Title: Danio rerio Cation-dependent mannose-6-phosphate receptor (m6pr)

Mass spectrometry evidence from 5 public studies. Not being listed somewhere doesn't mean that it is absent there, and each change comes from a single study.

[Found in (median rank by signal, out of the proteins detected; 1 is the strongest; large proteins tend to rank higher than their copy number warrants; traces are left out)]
* embryo; no. 1500 of 3800 (1 study)
* larval trunk; no. 2100 of 5700 (1 study)
* atrium; no. 2400 of 5300 (1 study)
* ventricle; no. 2400 of 5000 (1 study)
* PAC2 cells; no. 3100 of 6400 (1 study)
* liver; no. 3300 of 5200 (1 study)